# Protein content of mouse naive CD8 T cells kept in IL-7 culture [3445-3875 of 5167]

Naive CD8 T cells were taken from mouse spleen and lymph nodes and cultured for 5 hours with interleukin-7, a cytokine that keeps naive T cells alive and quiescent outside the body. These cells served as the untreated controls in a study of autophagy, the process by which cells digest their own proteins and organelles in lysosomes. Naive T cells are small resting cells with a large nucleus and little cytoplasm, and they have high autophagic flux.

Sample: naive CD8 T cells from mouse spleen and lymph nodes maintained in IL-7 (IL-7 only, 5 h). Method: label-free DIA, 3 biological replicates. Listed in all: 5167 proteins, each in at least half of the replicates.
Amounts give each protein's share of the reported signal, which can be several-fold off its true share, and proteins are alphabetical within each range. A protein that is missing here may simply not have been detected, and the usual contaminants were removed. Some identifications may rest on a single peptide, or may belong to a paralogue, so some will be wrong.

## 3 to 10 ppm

| gene name | protein name |
| --- | --- |
| Aamp | Angio-associated migratory protein |
| Abcb1a | ATP-dependent translocase ABCB1 |
| Acad10 | Acyl-CoA dehydrogenase family member 10 |
| Actr10 | Actin-related protein 10 |
| Actr8 | Actin-related protein 8 |
| Adcy7 | Adenylate cyclase type 7 |
| Adi1 | Acireductone dioxygenase |
| Akr1b10 | Aldo-keto reductase family 1, member B10 (aldose reductase) |
| Alg2 | Alpha-1,3/1,6-mannosyltransferase ALG2 |
| Alg8 | Dolichyl pyrophosphate Glc1Man9GlcNAc2 alpha-1,3-glucosyltransferase |
| Angel2 | Protein angel homolog 2 |
| Ankrd10 | Ankyrin repeat domain-containing protein 10 |
| Anxa4 | Annexin A4 |
| Ap3m1 | AP-3 complex subunit mu-1 |
| Apip | Methylthioribulose-1-phosphate dehydratase |
| Arhgap23 | Rho GTPase-activating protein 23 |
| Arl2 | ADP-ribosylation factor-like protein 2 |
| Arl6ip4 | ADP-ribosylation factor-like protein 6-interacting protein 4 |
| Arl8a | ADP-ribosylation factor-like protein 8A |
| Armc6 | Armadillo repeat-containing protein 6 |
| Atp5if1 | ATPase inhibitor, mitochondrial |
| Banp | Protein BANP |
| Baz2a | Bromodomain adjacent to zinc finger domain protein 2A |
| Bckdha | 2-oxoisovalerate dehydrogenase subunit alpha, mitochondrial |
| Bcl2l11 | Bcl-2-like protein 11 |
| Becn1 | Beclin-1 |
| Brox | BRO1 domain-containing protein BROX |
| Brpf1 | Peregrin |
| C2cd5 | C2 domain-containing protein 5 |
| Carnmt1 | Carnosine N-methyltransferase |
| Cc2d1a | Coiled-coil and C2 domain-containing protein 1A |
| Ccdc134 | Coiled-coil domain-containing protein 134 |
| Ccdc175 | Coiled-coil domain-containing protein 175 |
| Ccdc47 | PAT complex subunit CCDC47 |
| Ccnk | Cyclin-K |
| Ccnl1 | Cyclin-L1 |
| Ccnt1 | Cyclin-T1 |
| Cd37 | Leukocyte antigen CD37 |
| Cd82 | CD82 antigen |
| Cers2 | Ceramide synthase 2 |
| Cert1 | Ceramide transfer protein |
| Ciao1 | Probable cytosolic iron-sulfur protein assembly protein CIAO1 |
| Cluh | Clustered mitochondria protein homolog |
| Cmc2 | COX assembly mitochondrial protein 2 homolog |
| Cnpy4 | Protein canopy homolog 4 |
| Coa7 | Cytochrome c oxidase assembly factor 7 |
| Cog1 | Conserved oligomeric Golgi complex subunit 1 |
| Cog4 | Conserved oligomeric Golgi complex subunit 4 |
| Cog5 | Conserved oligomeric Golgi complex subunit 5 |
| Commd1 | COMM domain-containing protein 1 |
| Cox7a2l | Cytochrome c oxidase subunit 7A2-like, mitochondrial |
| Cryzl1 | Quinone oxidoreductase-like protein 1 |
| Ctse | Cathepsin E |
| Cul4a | Cullin-4A |
| Dbr1 | Lariat debranching enzyme |
| Dcaf11 | DDB1- and CUL4-associated factor 11 |
| Dcaf5 | DDB1- and CUL4-associated factor 5 |
| Dcp1a | mRNA-decapping enzyme 1A |
| Dctn6 | Dynactin subunit 6 |
| Dennd4b | DENN domain-containing protein 4B |
| Dhx33 | ATP-dependent RNA helicase DHX33 |
| Dhx35 | DEAH (Asp-Glu-Ala-His) box polypeptide 35 |
| Dhx58 | ATP-dependent RNA helicase DHX58 |
| Dlgap4 | Disks large-associated protein 4 |
| Dmac1 | Distal membrane-arm assembly complex protein 1 |
| Dnaaf10 | Dynein axonemal assembly factor 10 |
| Dnajb12 | DnaJ homolog subfamily B member 12 |
| Dnajb4 | DnaJ homolog subfamily B member 4 |
| Dnajc10 | DnaJ homolog subfamily C member 10 |
| Dnttip1 | Deoxynucleotidyltransferase terminal-interacting protein 1 |
| Dph2 | 2-(3-amino-3-carboxypropyl)histidine synthase subunit 2 |
| Dph6 | Diphthine--ammonia ligase |
| E2f4 | Transcription factor E2F4 |
| Eef2k | Eukaryotic elongation factor 2 kinase |
| Eeig1 | Early estrogen-induced gene 1 protein |
| Eif4e3 | Eukaryotic translation initiation factor 4E type 3 |
| Emc7 | Endoplasmic reticulum membrane protein complex subunit 7 |
| Ep300 | Histone acetyltransferase p300 |
| Epc1 | Enhancer of polycomb homolog 1 |
| Eppk1 | Epiplakin |
| Epx | Eosinophil peroxidase |
| Ercc1 | DNA excision repair protein ERCC-1 |
| Ercc2 | General transcription and DNA repair factor IIH helicase subunit XPD |
| Ercc4 | DNA repair endonuclease XPF |
| Erg28 | Ergosterol biosynthetic protein 28 homolog |
| Ess2 | Splicing factor ESS-2 homolog |
| Exoc1 | Exocyst complex component 1 |
| Exoc2 | Exocyst complex component 2 |
| Ezh1 | Histone-lysine N-methyltransferase EZH1 |
| Fam78a | Protein FAM78A |
| Fam98a | Protein FAM98A |
| Fam98c | Family with sequence similarity 98, member C |
| Fbxo22 | F-box only protein 22 |
| Fbxo38 | F-box only protein 38 |
| Fxr2 | RNA-binding protein FXR2 |
| Gfm2 | Ribosome-releasing factor 2, mitochondrial |
| Gng5 | Guanine nucleotide-binding protein G(I)/G(S)/G(O) subunit gamma-5 |
| Golga7 | Golgin subfamily A member 7 |
| Gpaa1 | GPI-anchor transamidase component GPAA1 |
| Gpalpp1 | GPALPP motifs-containing protein 1 |
| Gpatch4 | G patch domain-containing protein 4 |
| Gsdma | Gasdermin-A |
| Gsk3b | Glycogen synthase kinase-3 beta |
| Gtf2a2 | Transcription initiation factor IIA subunit 2 |
| Gtf2h4 | General transcription factor IIH subunit 4 |
| H2-DMb1 | Class II histocompatibility antigen, M beta 1 chain |
| Hagh | Hydroxyacylglutathione hydrolase, mitochondrial |
| Hivep2 | Transcription factor HIVEP2 |
| Hltf | Helicase-like transcription factor |
| Hmbs | Porphobilinogen deaminase |
| Hmgxb4 | HMG box domain-containing 4 |
| Hscb | Iron-sulfur cluster co-chaperone protein HscB |
| Hspbp1 | Hsp70-binding protein 1 |
| Htra2 | Serine protease HTRA2, mitochondrial |
| Hvcn1 | Voltage-gated hydrogen channel 1 |
| Hypk | Huntingtin-interacting protein K |
| Il2rg | Cytokine receptor common subunit gamma |
| Imp3 | U3 small nucleolar ribonucleoprotein protein IMP3 |
| Imp4 | U3 small nucleolar ribonucleoprotein protein IMP4 |
| Impa2 | Inositol monophosphatase 2 |
| Ino80b | INO80 complex subunit B |
| Ints9 | Integrator complex subunit 9 |
| Isoc2a | Isochorismatase domain-containing protein 2A |
| Jtb | Protein JTB |
| Kansl1 | KAT8 regulatory NSL complex subunit 1 |
| Kdm6a | Lysine-specific demethylase 6A |
| Keap1 | Kelch-like ECH-associated protein 1 |
| Kpna2 | Importin subunit alpha-1 |
| Kpna6 | Importin subunit alpha-7 |
| Krtcap2 | Dolichyl-diphosphooligosaccharide--protein glycosyltransferase subunit KCP2 |
| Lage3 | EKC/KEOPS complex subunit Lage3 |
| Lat | Linker for activation of T-cells family member 1 |
| Leo1 | RNA polymerase-associated protein LEO1 |
| Lig1 | DNA ligase 1 |
| Limk2 | LIM domain kinase 2 |
| Lsm5 | U6 snRNA-associated Sm-like protein LSm5 |
| Ltb | Lymphotoxin-beta |
| Ltv1 | Protein LTV1 homolog |
| Lyst | Lysosomal-trafficking regulator |
| Lyz1 | Lysozyme C-1 |
| Maf1 | Repressor of RNA polymerase III transcription MAF1 homolog |
| Man2b1 | Lysosomal alpha-mannosidase |
| Map3k5 | Mitogen-activated protein kinase kinase kinase 5 |
| Marcksl1 | MARCKS-related protein |
| Matk | Megakaryocyte-associated tyrosine-protein kinase |
| Mdm1 | Nuclear protein MDM1 |
| Med24 | Mediator of RNA polymerase II transcription subunit 24 |
| Mfsd10 | Major facilitator superfamily domain-containing protein 10 |
| Mllt6 | Myeloid/lymphoid or mixed-lineage leukemia |
| Morf4l2 | Mortality factor 4-like protein 2 |
| Mpc1 | Mitochondrial pyruvate carrier 1 |
| Mpdu1 | Mannose-P-dolichol utilization defect 1 protein |
| Mrpl11 | Large ribosomal subunit protein uL11m |
| Mrpl2 | Large ribosomal subunit protein uL2m |
| Mrpl21 | Large ribosomal subunit protein bL21m |
| Mrpl23 | Large ribosomal subunit protein uL23m |
| Mrpl37 | Large ribosomal subunit protein mL37 |
| Mrpl45 | Large ribosomal subunit protein mL45 |
| Mrps16 | Small ribosomal subunit protein bS16m |
| Mrps18b | Small ribosomal subunit protein mS40 |
| Mrps2 | Small ribosomal subunit protein uS2m |
| Mrps30 | Large ribosomal subunit protein mL65 |
| Mrps31 | Small ribosomal subunit protein mS31 |
| Msh3 | DNA mismatch repair protein Msh3 |
| Msl2 | E3 ubiquitin-protein ligase MSL2 |
| Mtmr9 | Myotubularin-related protein 9 |
| Mtor | Serine/threonine-protein kinase mTOR |
| Mtx2 | Metaxin-2 |
| Mvd | Diphosphomevalonate decarboxylase |
| Mydgf | Myeloid-derived growth factor |
| Myo1c | Unconventional myosin-Ic |
| Myo1f | Unconventional myosin-If |
| N4bp2 | NEDD4-binding protein 2 |
| Naa10 | N-alpha-acetyltransferase 10 |
| Nanp | N-acylneuraminate-9-phosphatase |
| Nbas | Neuroblastoma-amplified sequence |
| Nceh1 | Neutral cholesterol ester hydrolase 1 |
| Ndufaf2 | NADH dehydrogenase [ubiquinone] 1 alpha subcomplex assembly factor 2 |
| Ndufaf7 | Protein arginine methyltransferase NDUFAF7, mitochondrial |
| Nkrf | NF-kappa-B-repressing factor |
| Nom1 | Nucleolar MIF4G domain-containing protein 1 |
| Nop53 | Ribosome biogenesis protein NOP53 |
| Nptn | Neuroplastin |
| Nr2c2ap | Nuclear receptor 2C2-associated protein |
| Nrm | Nurim |
| Nt5c3a | Cytosolic 5'-nucleotidase 3A |
| Ntaq1 | Protein N-terminal glutamine amidohydrolase |
| Ntpcr | Cancer-related nucleoside-triphosphatase homolog |
| Nudcd1 | NudC domain-containing protein 1 |
| Nudt16 | U8 snoRNA-decapping enzyme |
| Nudt9 | ADP-ribose pyrophosphatase, mitochondrial |
| Orc2 | Origin recognition complex subunit 2 |
| Ormdl3 | ORM1-like protein 3 |
| Otud6b | Deubiquitinase OTUD6B |
| Oxa1l | Mitochondrial inner membrane protein OXA1L |
| Paip1 | Polyadenylate-binding protein-interacting protein 1 |
| Pank2 | Pantothenate kinase 2, mitochondrial |
| Paox | Peroxisomal N(1)-acetyl-spermine/spermidine oxidase |
| Parp2 | Poly [ADP-ribose] polymerase 2 |
| Paxx | Protein PAXX |
| Pck2 | Phosphoenolpyruvate carboxykinase [GTP], mitochondrial |
| Pdcl | Phosducin-like protein |
| Pdxk | Pyridoxal kinase |
| Pfn3 | Profilin-3 |
| Pgm2l1 | Glucose 1,6-bisphosphate synthase |
| Plcg2 | 1-phosphatidylinositol 4,5-bisphosphate phosphodiesterase gamma-2 |
| Poll | DNA polymerase lambda |
| Polr1d | DNA-directed RNA polymerases I and III subunit RPAC2 |
| Pou2f1 | POU domain, class 2, transcription factor 1 |
| Ppp2r5e | Serine/threonine-protein phosphatase 2A 56 kDa regulatory subunit epsilon isoform |
| Ppp4c | Serine/threonine-protein phosphatase 4 catalytic subunit |
| Ppp4r1 | Serine/threonine-protein phosphatase 4 regulatory subunit 1 |
| Prrc1 | Protein PRRC1 |
| Psmf1 | Proteasome inhibitor PI31 subunit |
| Ptcd3 | Small ribosomal subunit protein mS39 |
| Pttg1ip | Pituitary tumor-transforming gene 1 protein-interacting protein |
| Rab22a | Ras-related protein Rab-22A |
| Rabl6 | Rab-like protein 6 |
| Rbm24/Rbm38 | RNA-binding protein 24 |
| Rbpj | Recombining binding protein suppressor of hairless |
| Rcn3 | Reticulocalbin-3 |
| Rheb | GTP-binding protein Rheb |
| Rhot2 | Mitochondrial Rho GTPase 2 |
| Ring1 | E3 ubiquitin-protein ligase RING1 |
| Rmc1 | Regulator of MON1-CCZ1 complex |
| Rnaseh2c | Ribonuclease H2 subunit C |
| Rnf121 | E3 ubiquitin ligase Rnf121 |
| Rpain | RPA-interacting protein |
| Rpe | Ribulose-phosphate 3-epimerase |
| Rplp1 | Large ribosomal subunit protein P1 |
| Rpp30 | Ribonuclease P protein subunit p30 |
| Rptor | Regulatory-associated protein of mTOR |
| Rpusd2 | Pseudouridylate synthase RPUSD2 |
| Rragb/Rraga | Ras-related GTP-binding protein B |
| Rrp36 | Ribosomal RNA processing protein 36 homolog |
| Rsbn1 | Lysine-specific demethylase 9 |
| Rufy1 | RUN and FYVE domain-containing protein 1 |
| Scarb2 | Lysosome membrane protein 2 |
| Scml4 | Sex comb on midleg-like protein 4 |
| Scpep1 | Retinoid-inducible serine carboxypeptidase |
| Sdf2 | Stromal cell-derived factor 2 |
| Sdhaf1 | Succinate dehydrogenase assembly factor 1, mitochondrial |
| Setdb1 | Histone-lysine N-methyltransferase SETDB1 |
| Sfswap | Splicing factor, suppressor of white-apricot homolog |
| Sh2d3c | SH2 domain-containing protein 3C |
| Shoc2 | Leucine-rich repeat protein SHOC-2 |
| Shpk | Sedoheptulokinase |
| Sidt1 | SID1 transmembrane family member 1 |
| Sirt7 | NAD-dependent protein deacetylase sirtuin-7 |
| Slamf6 | SLAM family member 6 |
| Slc25a45 | Solute carrier family 25 member 45 |
| Slc28a2 | Sodium/nucleoside cotransporter 2 |
| Slc7a1 | High affinity cationic amino acid transporter 1 |
| Smap1 | Stromal membrane-associated protein 1 |
| Smg9 | Nonsense-mediated mRNA decay factor SMG9 |
| Sntb1 | Beta-1-syntrophin |
| Snx20 | Sorting nexin-20 |
| Sorl1 | Sortilin-related receptor |
| Spryd4 | SPRY domain-containing protein 4 |
| Srek1ip1 | Protein SREK1IP1 |
| Srfbp1 | Serum response factor-binding protein 1 |
| Ssbp2 | Single-stranded DNA-binding protein 2 |
| Stap1 | Signal-transducing adaptor protein 1 |
| Stub1 | E3 ubiquitin-protein ligase CHIP |
| Stx12 | Syntaxin-12 |
| Sun1 | SUN domain-containing protein 1 |
| Tacc1 | Transforming acidic coiled-coil-containing protein 1 |
| Taf8 | Transcription initiation factor TFIID subunit 8 |
| Taf9 | Transcription initiation factor TFIID subunit 9 |
| Tapt1 | Transmembrane anterior posterior transformation protein 1 |
| Tbc1d10b | TBC1 domain family member 10B |
| Tbpl1 | TATA box-binding protein-like 1 |
| Tdp1 | Tyrosyl-DNA phosphodiesterase 1 |
| Terf2ip | Telomeric repeat-binding factor 2-interacting protein 1 |
| Tm9sf1 | Transmembrane 9 superfamily member 1 |
| Tm9sf4 | Transmembrane 9 superfamily member 4 |
| Tmed4 | Transmembrane emp24 domain-containing protein 4 |
| Tmem167a | Protein kish-A |
| Tmem168 | Transmembrane protein 168 |
| Top3b | DNA topoisomerase 3-beta-1 |
| Trac | T-cell receptor alpha chain constant |
| Trappc6b | Trafficking protein particle complex subunit 6B |
| Trappc9 | Trafficking protein particle complex subunit 9 |
| Trim24 | Transcription intermediary factor 1-alpha |
| Trim32 | E3 ubiquitin-protein ligase TRIM32 |
| Trim56 | E3 ubiquitin-protein ligase TRIM56 |
| Trim65 | E3 ubiquitin-protein ligase TRIM65 |
| Trmt11 | tRNA (guanine(10)-N(2))-methyltransferase TRMT11 |
| Trmt1l | tRNA (guanine(27)-N(2))-dimethyltransferase |
| Txk | Tyrosine-protein kinase TXK |
| Uba5 | Ubiquitin-like modifier-activating enzyme 5 |
| Ube2d1 | Ubiquitin-conjugating enzyme E2 D1 |
| Ubr1 | E3 ubiquitin-protein ligase UBR1 |
| Unk | RING finger protein unkempt homolog |
| Usp36 | Ubiquitin carboxyl-terminal hydrolase 36 |
| Uvrag | UV radiation resistance-associated protein |
| Vars2 | Valine--tRNA ligase, mitochondrial |
| Vkorc1 | Vitamin K epoxide reductase complex subunit 1 |
| Vps18 | Vacuolar protein sorting-associated protein 18 homolog |
| Vps39 | Vam6/Vps39-like protein |
| Vps4a | Vacuolar protein sorting-associated protein 4A |
| Wdr26 | WD repeat-containing protein 26 |
| Wdr4 | tRNA (guanine-N(7)-)-methyltransferase non-catalytic subunit WDR4 |
| Wdr59 | GATOR2 complex protein WDR59 |
| Wdr73 | Integrator complex assembly factor WDR73 |
| Wdr91 | WD repeat-containing protein 91 |
| Whr1 | Winged helix repair factor 1 |
| Yipf3 | Protein YIPF3 |
| Znf740 | Zinc finger protein 740 |
| Znf800 | Zinc finger protein 800 |

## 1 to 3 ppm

| symbol | name |
| --- | --- |
| Abcd3 | ATP-binding cassette sub-family D member 3 |
| Aga | N(4)-(beta-N-acetylglucosaminyl)-L-asparaginase |
| Alg9 | Alpha-1,2-mannosyltransferase ALG9 |
| Arfgef2 | Brefeldin A-inhibited guanine nucleotide-exchange protein 2 |
| Arrdc1 | Arrestin domain-containing protein 1 |
| Ascc1 | Activating signal cointegrator 1 complex subunit 1 |
| Ascc2 | Activating signal cointegrator 1 complex subunit 2 |
| Atg12 | Ubiquitin-like protein ATG12 |
| Bcl10 | B-cell lymphoma/leukemia 10 |
| Bcl9l | B-cell CLL/lymphoma 9-like protein |
| Bola1 | BolA-like protein 1 |
| Bsg | Basigin |
| Ccdc43 | Coiled-coil domain-containing protein 43 |
| Cdk17 | Cyclin-dependent kinase 17 |
| Cdyl2 | Chromodomain Y-like protein 2 |
| Cept1 | Choline/ethanolaminephosphotransferase 1 |
| Ciz1 | CDKN1A-interacting zinc finger protein 1 |
| Clic4 | Chloride intracellular channel protein 4 |
| Cnot7 | CCR4-NOT transcription complex subunit 7 |
| Cops7b | COP9 signalosome complex subunit 7b |
| Cox10 | Protoheme IX farnesyltransferase, mitochondrial |
| Cox20 | Cytochrome c oxidase assembly protein COX20, mitochondrial |
| Dcaf7 | DDB1- and CUL4-associated factor 7 |
| Dctn5 | Dynactin subunit 5 |
| Ddx20 | Probable ATP-dependent RNA helicase DDX20 |
| Dnaaf5 | Dynein axonemal assembly factor 5 |
| Dpp7 | Dipeptidyl peptidase 2 |
| Dync1li2 | Cytoplasmic dynein 1 light intermediate chain 2 |
| Efr3a | Protein EFR3 homolog A |
| Eif1 | Eukaryotic translation initiation factor 1 |
| Emc3 | ER membrane protein complex subunit 3 |
| Emc6 | ER membrane protein complex subunit 6 |
| Exog | Nuclease EXOG, mitochondrial |
| Fntb | Protein farnesyltransferase subunit beta |
| Gtf2a1 | Transcription initiation factor IIA subunit 1 |
| Gtf2h2 | General transcription factor IIH subunit 2 |
| H2bc18 | Histone H2B type 2-B |
| Hgsnat | Heparan-alpha-glucosaminide N-acetyltransferase |
| Hid1 | Protein HID1 |
| Hint2 | Adenosine 5'-monophosphoramidase HINT2 |
| Hspa2 | Heat shock-related 70 kDa protein 2 |
| Hus1 | Checkpoint protein HUS1 |
| Ifrd1 | Interferon-related developmental regulator 1 |
| Ikbke | Inhibitor of nuclear factor kappa-B kinase subunit epsilon |
| Ipo11 | Importin-11 |
| Irf2bp1 | Interferon regulatory factor 2-binding protein 1 |
| Kansl3 | KAT8 regulatory NSL complex subunit 3 |
| Klc1 | Kinesin light chain 1 |
| Klhdc4 | Kelch domain-containing protein 4 |
| Kyat1 | Kynurenine--oxoglutarate transaminase 1 |
| Lamp2 | Lysosome-associated membrane glycoprotein 2 |
| Lamtor2 | Ragulator complex protein LAMTOR2 |
| Lime1 | Lck-interacting transmembrane adapter 1 |
| Lnpk | Endoplasmic reticulum junction formation protein lunapark |
| Lsm11 | U7 snRNA-associated Sm-like protein LSm11 |
| Lsm3 | U6 snRNA-associated Sm-like protein LSm3 |
| Mapre2 | Microtubule-associated protein RP/EB family member 2 |
| Med14 | Mediator of RNA polymerase II transcription subunit 14 |
| Med25 | Mediator of RNA polymerase II transcription subunit 25 |
| Med27 | Mediator of RNA polymerase II transcription subunit 27 |
| Mettl16 | RNA N(6)-adenosine-methyltransferase METTL16 |
| Mier1 | Mesoderm induction early response protein 1 |
| Mllt1 | Btk-PH-domain binding protein |
| Mrpl1 | Large ribosomal subunit protein uL1m |
| Mrpl27 | Large ribosomal subunit protein bL27m |
| Mthfs | 5-formyltetrahydrofolate cyclo-ligase |
| Mtif2 | Translation initiation factor IF-2, mitochondrial |
| Mzt2 | Mitotic-spindle organizing protein 2 |
| Naa11 | N-alpha-acetyltransferase 11 |
| Nbn | Nibrin |
| Ndufs5 | NADH dehydrogenase [ubiquinone] iron-sulfur protein 5 |
| Nefh | Neurofilament heavy polypeptide |
| Nfya | Nuclear transcription factor Y subunit alpha |
| Nmt2 | Glycylpeptide N-tetradecanoyltransferase 2 |
| Nrde2 | Nuclear exosome regulator NRDE2 |
| Nubp1 | Cytosolic Fe-S cluster assembly factor NUBP1 |
| Osbpl11 | Oxysterol-binding protein-related protein 11 |
| P10404 | MLV-related proviral Env polyprotein |
| Pals2 | Protein PALS2 |
| Plcb2 | 1-phosphatidylinositol 4,5-bisphosphate phosphodiesterase beta-2 |
| Polr2m | DNA-directed RNA polymerase II subunit GRINL1A |
| Prcc | Papillary Renal Cell carcinoma (Translocation-associated) |
| Psme4 | Proteasome activator complex subunit 4 |
| Pxk | PX domain-containing protein kinase-like protein |
| Q9CWU4 | UPF0690 protein C1orf52 homolog |
| Rab11fip1 | Rab11 family-interacting protein 1 |
| Rmdn1 | Regulator of microtubule dynamics protein 1 |
| Rnf31 | E3 ubiquitin-protein ligase RNF31 |
| Romo1 | Reactive oxygen species modulator 1 |
| Rp1 | Oxygen-regulated protein 1 |
| Rwdd1 | RWD domain-containing protein 1 |
| Scrn2 | Secernin-2 |
| Sdf2l1 | Stromal cell-derived factor 2-like protein 1 |
| Sec16a | Protein transport protein Sec16A |
| Sft2d2 | Vesicle transport protein SFT2B |
| Sharpin | Sharpin |
| Sirt2 | NAD-dependent protein deacetylase sirtuin-2 |
| Smad4 | Mothers against decapentaplegic homolog 4 |
| Smg6 | Telomerase-binding protein EST1A |
| Smg7 | Nonsense-mediated mRNA decay factor SMG7 |
| Spg7 | Mitochondrial inner membrane m-AAA protease component paraplegin |
| Stat2 | Signal transducer and activator of transcription 2 |
| Sypl1 | Synaptophysin-like protein 1 |
| Tmc8 | Transmembrane channel-like protein 8 |
| Tmem63a | Mechanosensitive cation channel TMEM63A |
| Tnfaip3 | Tumor necrosis factor alpha-induced protein 3 |
| Tprg1l | Tumor protein p63-regulated gene 1-like protein |
| Tsc2 | Tuberin |
| Ubl4a | Ubiquitin-like protein 4A |
| Ubn1 | Ubinuclein-1 |
| Ubqln4 | Ubiquilin-4 |
| Urod | Uroporphyrinogen decarboxylase |
| Uros | Uroporphyrinogen-III synthase |
| Vps26c | Vacuolar protein sorting-associated protein 26C |
| Vps51 | Vacuolar protein sorting-associated protein 51 homolog |
| Wdr55 | WD repeat-containing protein 55 |
| Wls | Protein wntless homolog |
| Zcchc7 | Zinc finger CCHC domain-containing protein 7 |
| Zdhhc20 | Palmitoyltransferase ZDHHC20 |
| Znf346 | Zinc finger protein 346 |
| Zrsr2 | U2 small nuclear ribonucleoprotein auxiliary factor 35 kDa subunit-related protein 2 |